# B0507.10 Protein containing ALS2cr12 (ALS2CR12) signature in Caenorhabditis elegans

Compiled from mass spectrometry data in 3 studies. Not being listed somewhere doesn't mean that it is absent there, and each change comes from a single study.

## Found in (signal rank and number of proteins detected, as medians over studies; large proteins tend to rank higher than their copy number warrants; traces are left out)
dauer larva	rank 1800 of 3100 (1 study)

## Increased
whole L1 larvae of Caenorhabditis elegans | lin-52(n771) mutant vs wild type, both mock-treated | 13-fold (n=5)
whole L1 larvae of Caenorhabditis elegans | lin-52(n771) mutant vs wild type, both UV-B irradiated (60 mJ/cm2, 6 h) | 2.1-fold (n=5)
whole L1 larvae of Caenorhabditis elegans (wild type N2) | UV-B (60 mJ/cm2, 6 h) vs mock treatment | 3.4-fold (n=5)
whole adult Caenorhabditis elegans worms fed E. coli HT115 | ncl-1 RNAi vs control RNAi at adult day 12 | 2.4-fold (n=5)
whole adult Caenorhabditis elegans worms fed E. coli HT115 | adult day 12 vs adult day 2, both control RNAi | 3.2-fold (n=5)

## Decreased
whole L1 larvae of Caenorhabditis elegans lin-52(n771) mutants | UV-B (60 mJ/cm2, 6 h) vs mock treatment | 2.1-fold (n=5)
whole daf-2(e1370) mutant Caenorhabditis elegans larvae | L3 larvae (exiting dauer) vs dauer larvae | quantified only in dauer (n=3)